**CG2972, isoform A (CG2972), Drosophila melanogaster**

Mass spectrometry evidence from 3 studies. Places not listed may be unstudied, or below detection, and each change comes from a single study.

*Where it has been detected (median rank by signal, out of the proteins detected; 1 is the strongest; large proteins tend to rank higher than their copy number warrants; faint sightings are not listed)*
* whole body [rank 1100 of 3100 (1 study)]
* S2R+ cells [rank 2300 of 4200 (1 study)]

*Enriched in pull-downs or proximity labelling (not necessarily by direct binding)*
* NeutrAvidin pull-downs of biotinylated proteins from fat body of non-ablated Drosophila melanogaster larvae, sampled at the 0 h time point | cytosolic V5-TurboID vs lacZ without TurboID | 20× (n=3)